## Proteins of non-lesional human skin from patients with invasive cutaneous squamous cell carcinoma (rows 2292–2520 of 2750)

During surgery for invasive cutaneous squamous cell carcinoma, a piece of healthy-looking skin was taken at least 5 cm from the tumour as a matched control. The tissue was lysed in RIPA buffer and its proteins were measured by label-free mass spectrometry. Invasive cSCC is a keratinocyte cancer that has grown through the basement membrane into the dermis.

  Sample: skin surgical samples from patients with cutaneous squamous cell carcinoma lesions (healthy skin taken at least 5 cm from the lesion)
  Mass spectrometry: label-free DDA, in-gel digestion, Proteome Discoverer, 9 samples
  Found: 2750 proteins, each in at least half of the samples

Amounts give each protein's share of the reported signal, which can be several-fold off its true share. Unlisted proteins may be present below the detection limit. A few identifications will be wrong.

Dynactin subunit 4 (DCTN4): 4.7 ppm; Sulfotransferase 1A4 (SULT1A4): 4.7 ppm; Cyclin-Y (CCNY): 4.7 ppm; Serine/threonine-protein kinase PAK 2 (PAK2): 4.7 ppm, detected in 6 of 9; Pitrilysin metalloproteinase 1 (PITRM1): 4.7 ppm; Immunoglobulin heavy variable 4-30-2 (IGHV4-30-2): 4.7 ppm; Ubiquitin-like protein ISG15 (ISG15): 4.7 ppm; Eukaryotic translation initiation factor 3 subunit J (EIF3J): 4.7 ppm; Protein SON (SON): 4.7 ppm; Importin subunit alpha-1 (KPNA2): 4.7 ppm; Nuclear pore complex protein Nup98-Nup96 (NUP98): 4.7 ppm; Transforming acidic coiled-coil-containing protein 2 (TACC2): 4.6 ppm, detected in 8 of 9; Immunoglobulin kappa variable 1-17 (IGKV1-17): 4.6 ppm, detected in 8 of 9; Transmembrane protein 245 (TMEM245): 4.6 ppm; Ankyrin-2 (ANK2): 4.5 ppm, detected in 8 of 9; 10-formyltetrahydrofolate dehydrogenase (ALDH1L2): 4.5 ppm; Leucine-rich repeat-containing protein 40 (LRRC40): 4.5 ppm; Lymphocyte-specific protein 1 (LSP1): 4.5 ppm, detected in 6 of 9; Cytosolic iron-sulfur assembly component 2B (CIAO2B): 4.5 ppm; SWI/SNF-related matrix-associated actin-dependent regulator of chromatin subfamily A member 4 (SMARCA4): 4.5 ppm; Integrin alpha-5 (ITGA5): 4.5 ppm, detected in 8 of 9; Phosphoacetylglucosamine mutase (PGM3): 4.5 ppm.
Acylphosphatase (ACYP1): 4.5 ppm, detected in 7 of 9; Integrin alpha-2 (ITGA2): 4.4 ppm; Golgi-resident adenosine 3',5'-bisphosphate 3'-phosphatase (BPNT2): 4.4 ppm, detected in 7 of 9; Ataxin-10 (ATXN10): 4.4 ppm; MMS19 nucleotide excision repair protein homolog (MMS19): 4.4 ppm; Osteonectin (SPARC): 4.4 ppm; 10 kDa heat shock protein, mitochondrial (HSPE1-MOB4): 4.4 ppm, detected in 8 of 9; Scaffold attachment factor B1 (SAFB): 4.4 ppm; DNA-directed RNA polymerases I, II, and III subunit RPABC3 (POLR2H): 4.4 ppm; Ribosome biogenesis protein BRX1 homolog (BRIX1): 4.4 ppm; LanC-like protein 2 (LANCL2): 4.4 ppm, detected in 8 of 9; Ubiquitin-like modifier-activating enzyme ATG7 (ATG7): 4.4 ppm, detected in 7 of 9; Leucine-rich repeat-containing protein 15 (LRRC15): 4.3 ppm, detected in 8 of 9; Proteasome assembly chaperone 1 (PSMG1): 4.3 ppm; Thyroid hormone receptor-associated protein 3 (THRAP3): 4.3 ppm, detected in 6 of 9; Mitochondrial carrier homolog 1 (MTCH1): 4.3 ppm; Carboxypeptidase Z (CPZ): 4.3 ppm, detected in 7 of 9; Serine/arginine repetitive matrix protein 1 (SRRM1): 4.3 ppm, detected in 8 of 9; Lysophosphatidylserine lipase ABHD12 (ABHD12): 4.2 ppm; Vacuolar protein sorting-associated protein 52 homolog (VPS52): 4.2 ppm, detected in 8 of 9; CDK5 regulatory subunit-associated protein 3 (CDK5RAP3): 4.2 ppm, detected in 8 of 9; Rho guanine nucleotide exchange factor 10-like protein (ARHGEF10L): 4.2 ppm, detected in 7 of 9.
Vacuolar protein sorting-associated protein 26C (VPS26C): 4.2 ppm; Arf-GAP with coiled-coil, ANK repeat and PH domain-containing protein 2 (ACAP2): 4.2 ppm, detected in 8 of 9; Activator of 90 kDa heat shock protein ATPase homolog 1 (AHSA1): 4.2 ppm, detected in 8 of 9; Large ribosomal subunit protein mL44 (MRPL44): 4.2 ppm, detected in 7 of 9; Lipase maturation factor 2 (LMF2): 4.2 ppm; Heat shock protein beta-6 (HSPB6): 4.2 ppm, detected in 8 of 9; Chondroitin sulfate proteoglycan 4 (CSPG4): 4.1 ppm, detected in 7 of 9; Transducin beta-like protein 2 (TBL2): 4.1 ppm; Neuropilin (NRP1): 4.1 ppm; Armadillo repeat-containing protein 10 (ARMC10): 4.1 ppm; Immunoglobulin heavy variable 3-64D (IGHV3-64D): 4.1 ppm, detected in 7 of 9; Glia maturation factor gamma (GMFG): 4 ppm, detected in 7 of 9; Complement component C6 (C6): 4 ppm; Mitochondrial import receptor subunit TOM40 homolog (TOMM40): 4 ppm, detected in 6 of 9; Phosphorylase b kinase regulatory subunit beta (PHKB): 4 ppm, detected in 8 of 9; Mitogen-activated protein kinase kinase kinase 20 (MAP3K20): 4 ppm; SEC23-interacting protein (SEC23IP): 4 ppm; Ubiquitin carboxyl-terminal hydrolase 39 (USP39): 4 ppm; Active breakpoint cluster region-related protein (ABR): 4 ppm, detected in 7 of 9; Cullin-5 (CUL5): 4 ppm; Golgi pH regulator B (GPR89B): 3.9 ppm; Serine/threonine-protein phosphatase 2A 56 kDa regulatory subunit alpha isoform (PPP2R5A): 3.9 ppm.
Kinesin light chain (KLC3): 3.9 ppm, detected in 8 of 9; Major facilitator superfamily domain-containing protein 10 (MFSD10): 3.9 ppm; Disrupted in schizophrenia 1 isoform 47 (TSNAX-DISC1): 3.9 ppm, detected in 8 of 9; Uridine 5'-monophosphate synthase (UMPS): 3.9 ppm, detected in 8 of 9; Nectin-1 (NECTIN1): 3.9 ppm; Splicing factor 1 (SF1): 3.9 ppm, detected in 8 of 9; NADH dehydrogenase [ubiquinone] 1 subunit C2 (NDUFC2): 3.9 ppm; Methionine aminopeptidase 2 (METAP2): 3.9 ppm, detected in 8 of 9; Protein O-GlcNAcase (OGA): 3.9 ppm, detected in 7 of 9; Protein kinase C delta type (PRKCD): 3.9 ppm; Melanoma inhibitory activity protein 2 (MIA2): 3.9 ppm; Monoglyceride lipase (MGLL): 3.9 ppm; Interferon-induced 35 kDa protein (IFI35): 3.8 ppm; Developmentally-regulated GTP-binding protein 2 (DRG2): 3.8 ppm, detected in 6 of 9; Acyl-coenzyme A synthetase ACSM3, mitochondrial (ACSM3): 3.8 ppm, detected in 7 of 9; Vacuolar protein sorting-associated protein 26B (VPS26B): 3.8 ppm; Metaxin-1 (MTX1): 3.8 ppm; Cyclin-dependent kinase 6 (CDK6): 3.8 ppm, detected in 8 of 9; RNA-binding protein 14 (RBM14): 3.8 ppm, detected in 6 of 9; Protein bicaudal D homolog 2 (BICD2): 3.8 ppm, detected in 7 of 9; Glutaminase kidney isoform, mitochondrial (GLS): 3.8 ppm, detected in 8 of 9; Septin-6 (SEPTIN6): 3.8 ppm, detected in 6 of 9.
Transforming growth factor beta-1-induced transcript 1 protein (TGFB1I1): 3.8 ppm; Guanine nucleotide-binding protein G(q) subunit alpha (GNAQ): 3.7 ppm, detected in 8 of 9; Retinal dehydrogenase 2 (ALDH1A2): 3.7 ppm, detected in 7 of 9; Bystin (BYSL): 3.7 ppm; Exocyst complex component 3 (EXOC3): 3.7 ppm, detected in 8 of 9; T-cell surface glycoprotein CD1a (CD1A): 3.7 ppm; Formin-like protein 1 (FMNL1): 3.7 ppm; RUN and FYVE domain-containing protein 1 (RUFY1): 3.7 ppm; Secretory carrier-associated membrane protein 1 (SCAMP1): 3.7 ppm, detected in 8 of 9; Lysine-specific histone demethylase 1A (KDM1A): 3.7 ppm; Protein-lysine N-trimethyltransferase SMYD5 (SMYD5): 3.7 ppm; Small ribosomal subunit protein mS35 (MRPS35): 3.7 ppm; Protein FAM3C (FAM3C): 3.7 ppm; NF-kappa-B essential modulator (IKBKG): 3.7 ppm; Inositol polyphosphate 1-phosphatase (INPP1): 3.7 ppm; Superkiller complex protein 2 (SKIC2): 3.7 ppm; NADH dehydrogenase [ubiquinone] iron-sulfur protein 3, mitochondrial (NDUFS3): 3.6 ppm; Neutral amino acid transporter A (SLC1A4): 3.6 ppm; Signal peptidase complex catalytic subunit SEC11 (SEC11C): 3.6 ppm, detected in 8 of 9; Adiponectin (ADIPOQ): 3.6 ppm, detected in 5 of 9; Ultra-long-chain fatty acid omega-hydroxylase (CYP4F22): 3.6 ppm, detected in 7 of 9; Enoyl-CoA hydratase domain-containing protein 2, mitochondrial (ECHDC2): 3.6 ppm, detected in 8 of 9.
Histone-arginine methyltransferase CARM1 (CARM1): 3.5 ppm; Synaptobrevin-2 (VAMP2): 3.5 ppm, detected in 6 of 9; NHL repeat-containing protein 2 (NHLRC2): 3.5 ppm; Serine/threonine-protein phosphatase 2A 65 kDa regulatory subunit A beta isoform (PPP2R1B): 3.5 ppm, detected in 7 of 9; E3 ubiquitin-protein ligase HECTD3 (HECTD3): 3.5 ppm; Surfeit locus protein 4 (SURF4): 3.5 ppm, detected in 7 of 9; CCR4-NOT transcription complex subunit 7 (CNOT7): 3.5 ppm; Immunoglobulin superfamily member 8 (IGSF8): 3.5 ppm, detected in 8 of 9; Sister chromatid cohesion protein PDS5 homolog B (PDS5B): 3.5 ppm; GlcNAc 2-epimerase (RENBP): 3.5 ppm; Protein PAXX (PAXX): 3.5 ppm, detected in 7 of 9; Complement factor H-related protein 2 (CFHR2): 3.5 ppm, detected in 7 of 9; Fragile X mental retardation syndrome-related protein 1 (FXR1): 3.5 ppm, detected in 7 of 9; Disintegrin and metalloproteinase domain-containing protein 10 (ADAM10): 3.5 ppm, detected in 8 of 9; Gasdermin-C (GSDMC): 3.5 ppm, detected in 7 of 9; Signal recognition particle 14 kDa protein (SRP14): 3.4 ppm, detected in 7 of 9; Guanine nucleotide exchange factor H1 (ARHGEF2): 3.4 ppm; Corticosteroid 11-beta-dehydrogenase isozyme 1 (HSD11B1): 3.4 ppm; NADH dehydrogenase [ubiquinone] 1 alpha subcomplex subunit 2 (NDUFA2): 3.4 ppm; Carboxypeptidase D (CPD): 3.4 ppm, detected in 6 of 9; Polyunsaturated fatty acid lipoxygenase ALOX15 (ALOX15): 3.4 ppm, detected in 6 of 9; Acyl-coenzyme A synthetase ACSM6, mitochondrial (ACSM6): 3.4 ppm, detected in 8 of 9.
Protein-glutamine gamma-glutamyltransferase 2 (TGM2): 3.4 ppm, detected in 8 of 9; Transmembrane protein 40 (TMEM40): 3.4 ppm, detected in 8 of 9; Ras-related protein Rab-12 (RAB12): 3.4 ppm; FK506-binding protein 15 (FKBP15): 3.3 ppm, detected in 8 of 9; 1-phosphatidylinositol 4,5-bisphosphate phosphodiesterase gamma-2 (PLCG2): 3.3 ppm; Mitogen-activated protein kinase 13 (MAPK13): 3.3 ppm, detected in 8 of 9; pre-rRNA 2'-O-ribose RNA methyltransferase FTSJ3 (FTSJ3): 3.3 ppm, detected in 8 of 9; DNA-directed RNA polymerase II subunit RPB1 (POLR2A): 3.3 ppm; PDZ domain-containing protein GIPC1 (GIPC1): 3.3 ppm, detected in 8 of 9; Phosphatidylinositol transfer protein alpha isoform (PITPNA): 3.3 ppm, detected in 7 of 9; WASH complex subunit 4 (WASHC4): 3.3 ppm, detected in 8 of 9; Replication protein A 14 kDa subunit (RPA3): 3.2 ppm; Adenosine 3'-phospho 5'-phosphosulfate transporter 1 (SLC35B2): 3.2 ppm, detected in 8 of 9; Exocyst complex component 2 (EXOC2): 3.2 ppm; NADH dehydrogenase [ubiquinone] 1 beta subcomplex subunit 8, mitochondrial (NDUFB8): 3.2 ppm; Visinin-like protein 1 (VSNL1): 3.2 ppm, detected in 8 of 9; Protein mago nashi homolog 2 (MAGOHB): 3.2 ppm; Phosphomannomutase 2 (PMM2): 3.2 ppm, detected in 7 of 9; Ephrin-B1 (EFNB1): 3.2 ppm, detected in 7 of 9; Phosphatidylinositol-glycan-specific phospholipase D (GPLD1): 3.2 ppm, detected in 8 of 9; HCLS1-binding protein 3 (HS1BP3): 3.2 ppm; Nodal modulator 1 (NOMO1): 3.2 ppm.
Band 4.1-like protein 3 (EPB41L3): 3.2 ppm; Signal transducing adapter molecule 2 (STAM2): 3.1 ppm, detected in 8 of 9; 39S ribosomal protein L39, mitochondrial (MRPL39): 3.1 ppm; Vacuolar protein-sorting-associated protein 25 (VPS25): 3.1 ppm; Importin subunit alpha-5 (KPNA1): 3.1 ppm; Cartilage-associated protein (CRTAP): 3.1 ppm, detected in 7 of 9; cAMP-dependent protein kinase (PRKACB): 3.1 ppm; Laminin subunit alpha-3 (LAMA3): 3.1 ppm, detected in 7 of 9; Nuclear pore complex protein Nup107 (NUP107): 3.1 ppm; Tenascin-X (TNXB): 3.1 ppm, detected in 7 of 9; RNA helicase (MOV10): 3 ppm, detected in 7 of 9; Solute carrier family 2, facilitated glucose transporter member 14 (SLC2A14): 3 ppm, detected in 8 of 9; Protein sel-1 homolog 1 (SEL1L): 3 ppm; Nipped-B protein (NIPBL): 3 ppm, detected in 6 of 9; Matrix metalloproteinase-9 (MMP9): 3 ppm, detected in 6 of 9; Nuclear receptor-binding protein (NRBP1): 3 ppm, detected in 8 of 9; Hematopoietic lineage cell-specific protein (HCLS1): 3 ppm, detected in 7 of 9; Metastasis-associated protein MTA1 (MTA1): 3 ppm, detected in 8 of 9; Histone H1.4 (H1-4): 3 ppm; ATP-dependent RNA helicase DDX3Y (DDX3Y): 3 ppm, detected in 7 of 9; Apolipoprotein L2 (APOL2): 3 ppm; Cytochrome c oxidase subunit 6B1 (COX6B1): 2.9 ppm.
Protein transport protein Sec24B (SEC24B): 2.9 ppm; F-box only protein 7 (FBXO7): 2.9 ppm; Di-N-acetylchitobiase (CTBS): 2.9 ppm; Monocarboxylate transporter 1 (SLC16A1): 2.9 ppm, detected in 7 of 9; BRISC complex subunit Abraxas 2 (ABRAXAS2): 2.9 ppm, detected in 8 of 9; Prolyl endopeptidase FAP (FAP): 2.9 ppm; Calcium/calmodulin-dependent protein kinase (CAMK2G): 2.9 ppm, detected in 7 of 9; Citramalyl-CoA lyase, mitochondrial (CLYBL): 2.9 ppm; Unconventional myosin-Va (MYO5A): 2.9 ppm; Actin-binding LIM protein 1 (ABLIM1): 2.9 ppm, detected in 7 of 9; DnaJ homolog subfamily B member 4 (DNAJB4): 2.9 ppm, detected in 8 of 9; Nucleolysin TIAR (TIAL1): 2.8 ppm, detected in 6 of 9; U5 small nuclear ribonucleoprotein 40 kDa protein (SNRNP40): 2.8 ppm; Prolyl 4-hydroxylase subunit alpha-1 (P4HA1): 2.8 ppm, detected in 7 of 9; Tumor protein 63 (TP63): 2.8 ppm; Ubiquilin-2 (UBQLN2): 2.8 ppm; Lipid droplet-regulating VLDL assembly factor AUP1 (AUP1): 2.8 ppm; RNA helicase (DDX46): 2.8 ppm, detected in 6 of 9; E3 ubiquitin-protein ligase MARCHF5 (MARCHF5): 2.8 ppm; Signal transducer and activator of transcription 5B (STAT5B): 2.8 ppm, detected in 8 of 9; Vacuolar protein sorting-associated protein 51 homolog (VPS51): 2.8 ppm; HCG14925, isoform CRA_a (TBXAS1): 2.8 ppm.
GATOR2 complex protein MIOS (MIOS): 2.8 ppm; Cytosolic phospholipase A2 (PLA2G4A): 2.8 ppm; Cathelicidin antimicrobial peptide (CAMP): 2.7 ppm, detected in 7 of 9; START domain-containing protein 10 (STARD10): 2.7 ppm, detected in 6 of 9; Catenin alpha-2 (CTNNA2): 2.7 ppm, detected in 6 of 9; Propanoyl-CoA:carbon dioxide ligase subunit alpha (PCCA): 2.7 ppm, detected in 7 of 9; Elongator complex protein 3 (ELP3): 2.7 ppm; Serine/threonine-protein kinase mTOR (MTOR): 2.7 ppm, detected in 8 of 9; MKI67 FHA domain-interacting nucleolar phosphoprotein (NIFK): 2.7 ppm, detected in 8 of 9; Symplekin (SYMPK): 2.7 ppm; Trophoblast glycoprotein (TPBG): 2.7 ppm; Tetratricopeptide repeat protein 38 (TTC38): 2.7 ppm, detected in 6 of 9; Spartin (SPART): 2.7 ppm, detected in 7 of 9; Oxysterol-binding protein (OSBPL2): 2.7 ppm, detected in 8 of 9; Dehydrogenase/reductase SDR family member 11 (DHRS11): 2.7 ppm, detected in 7 of 9; Pescadillo homolog (PES1): 2.7 ppm, detected in 7 of 9; Conserved oligomeric Golgi complex subunit 2 (COG2): 2.7 ppm, detected in 8 of 9; von Willebrand factor A domain-containing protein 8 (VWA8): 2.7 ppm; U3 small nucleolar ribonucleoprotein protein IMP3 (IMP3): 2.7 ppm; DnaJ homolog subfamily B member 6 (DNAJB6): 2.7 ppm, detected in 7 of 9; Transmembrane 9 superfamily member 2 (TM9SF2): 2.7 ppm; Endoplasmic reticulum lectin 1 (ERLEC1): 2.7 ppm.
DDRGK domain-containing protein 1 (DDRGK1): 2.7 ppm, detected in 8 of 9; Ubiquitin carboxyl-terminal hydrolase 47 (USP47): 2.7 ppm; Immunoglobulin heavy variable 1-69 (IGHV1-69): 2.6 ppm, detected in 8 of 9; Transcription elongation factor SPT5 (SUPT5H): 2.6 ppm, detected in 7 of 9; Tubulin beta-3 chain (TUBB3): 2.6 ppm; THO complex subunit 6 (THOC6): 2.6 ppm, detected in 6 of 9; Vacuolar proton pump subunit B (ATP6V1B1): 2.6 ppm, detected in 6 of 9; Bone marrow proteoglycan (PRG2): 2.6 ppm, detected in 7 of 9; Ras-related protein Rab-32 (RAB32): 2.6 ppm, detected in 8 of 9.